## Arabidopsis thaliana CARA – Carbamoyl phosphate synthase small chain, chloroplastic

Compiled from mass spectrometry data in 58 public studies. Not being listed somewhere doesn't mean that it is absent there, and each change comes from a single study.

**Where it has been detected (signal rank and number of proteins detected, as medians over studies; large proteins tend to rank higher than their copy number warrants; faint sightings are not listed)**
- leaf epidermis (Arabidopsis thaliana with Fusarium graminearum) — rank 720 of 3600 (1 study)
- rosette — rank 690 of 3100 (4 studies, 580 to 840)
- seedling — rank 780 of 3900 (20 studies, middle half 650 to 910)
- cultured cells — rank 760 of 3500 (3 studies, 650 to 1900)
- root — rank 1000 of 5700 (6 studies, 450 to 1200)
- leaf epidermis — rank 830 of 3700 (1 study)
- mature pollen — rank 840 of 3700 (1 study)
- shoot — rank 960 of 4400 (5 studies, 720 to 1200)
- whole plant — rank 1000 of 4600 (5 studies, 570 to 1500)
- cell suspension culture — rank 1100 of 4800 (1 study)
- leaf — rank 880 of 2700 (12 studies, middle half 730 to 1000)
- seed — rank 1600 of 7800 (1 study)
- seedling (Arabidopsis thaliana with Actinacidiphila cocklensis) — rank 920 of 2400 (1 study)
- seedling (Arabidopsis thaliana with Actinacidiphila bryophytorum) — rank 970 of 2400 (1 study)

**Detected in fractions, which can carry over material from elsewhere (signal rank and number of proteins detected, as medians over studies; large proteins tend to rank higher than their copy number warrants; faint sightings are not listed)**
- cell suspension culture, soluble fraction — rank 350 of 6000 (1 study)
- leaf, ammonium sulfate fraction — rank 250 of 1300 (1 study)
- hypocotyl, cytosol — rank 640 of 2900 (1 study)
- seed, monosomes — rank 1700 of 6300 (1 study)
- seed, polysomes — rank 1800 of 6400 (1 study)

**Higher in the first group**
- leaves of hydroponically grown Arabidopsis thaliana plants carrying dexamethasone-inducible Agrobacterium ipt (DEX:IPT) | cold (5 °C, 7 days) in the dark vs 20 °C at standard light, both with dexamethasone | 1.8-fold
- whole seedlings of Arabidopsis thaliana Col-0 grown 3 days in the dark | 24 h white light vs 0 h (etiolated) | 1.9-fold (n=3)
- whole seedlings of Arabidopsis thaliana Col-0 grown 3 days in the dark | 48 h white light vs 0 h (etiolated) | 2.5-fold (n=3)
- whole seedlings of Arabidopsis thaliana Col-0 grown 3 days in the dark | 72 h white light vs 0 h (etiolated) | 2.7-fold (n=3)
- whole seedlings of Arabidopsis thaliana Col-0 grown 3 days in the dark | 96 h white light vs 0 h (etiolated) | 2.9-fold (n=3)

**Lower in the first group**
- seeds of Arabidopsis thaliana accession Cvi-0 vs seeds of Arabidopsis thaliana accession Col-0 | Cvi-0 vs Col-0, imbibed seeds, monosomal fraction | 2.6-fold (n=3)
- seeds of Arabidopsis thaliana accession Cvi-0 vs seeds of Arabidopsis thaliana accession Col-0 | Cvi-0 vs Col-0, imbibed seeds, polysomal fraction | 2.9-fold (n=3)
- Arabidopsis thaliana plants | carbon starvation vs control with carbon, in atg5 knockout | 1.7-fold (n=4)
- Arabidopsis thaliana plants | nitrogen starvation vs control with nitrogen, in atg5 knockout | 1.9-fold (n=4)
- Arabidopsis thaliana plants | carbon starvation vs control with carbon, in atg7 knockout | 1.8-fold (n=4)
- Arabidopsis thaliana plants | nitrogen starvation vs control with nitrogen, in atg7 knockout | 2.5-fold (n=4)
- Arabidopsis thaliana plants | nitrogen starvation vs control with nitrogen, in atg8 nine-gene mutant | 2-fold (n=4)